== hemA (Glutamyl-tRNA reductase), Pseudomonas aeruginosa [P42807] ==

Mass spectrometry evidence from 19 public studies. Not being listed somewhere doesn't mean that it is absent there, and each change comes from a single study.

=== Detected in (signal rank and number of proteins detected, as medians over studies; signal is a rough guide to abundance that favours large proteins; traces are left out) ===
* cultured cells (Pseudomonas aeruginosa with Pseudomonas phage WCHPA-P1); no. 590 of 3400 (1 study)
* cultured cells (Pseudomonas aeruginosa with Pseudomonas phage phiKZ); no. 1200 of 3000 (2 studies, 1100 to 1200)
* cultured cells; no. 1300 of 2800 (15 studies, middle half 1200 to 1500)
* intracellular in epithelial cells (Pseudomonas aeruginosa with Homo sapiens); no. 1700 of 4200 (1 study)

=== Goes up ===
* carbenicillin (4 h) vs untreated 4 h control, in Pseudomonas aeruginosa clinical isolate LESB58 grown in cation-adjusted Mueller-Hinton broth: 1.7-fold (n=4)
* 3 h vs 1 h of growth, in Pseudomonas aeruginosa PA14 liquid cultures: 1.7-fold (n=4)

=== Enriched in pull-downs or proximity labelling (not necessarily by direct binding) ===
* heme probe IW39 vs DMSO, cells grown in minimal medium, in probe-labelled, biotin-enriched proteins from Pseudomonas aeruginosa PAO1 cells: 2.5-fold (n=4)
* heme probe IW02 vs DMSO, in probe-labelled, biotin-enriched proteins from Pseudomonas aeruginosa PAO1 cells: 2.1-fold (n=4)